Title: Probable two-component response regulator (PA2798) in Pseudomonas aeruginosa

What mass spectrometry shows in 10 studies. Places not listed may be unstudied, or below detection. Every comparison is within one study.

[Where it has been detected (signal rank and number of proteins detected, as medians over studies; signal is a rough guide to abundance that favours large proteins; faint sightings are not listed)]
cultured cells — rank 1200 of 3100 (8 studies, middle half 1000 to 1300)
cultured cells (Pseudomonas aeruginosa with Pseudomonas phage WCHPA-P1) — rank 1400 of 3400 (1 study)
cultured cells (Pseudomonas aeruginosa with Pseudomonas phage phiKZ) — rank 1400 of 3000 (2 studies, 1300 to 1600)

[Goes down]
oxaborole-resistant mutant 5 vs wild type — Pseudomonas aeruginosa cultured in LB medium to early stationary phase — 1.5x (n=4)
oxaborole-resistant mutant 10 vs wild type — Pseudomonas aeruginosa cultured in LB medium to early stationary phase — 1.9x (n=4)
oxaborole-resistant mutant 11 vs wild type — Pseudomonas aeruginosa cultured in LB medium to early stationary phase — 1.9x (n=4)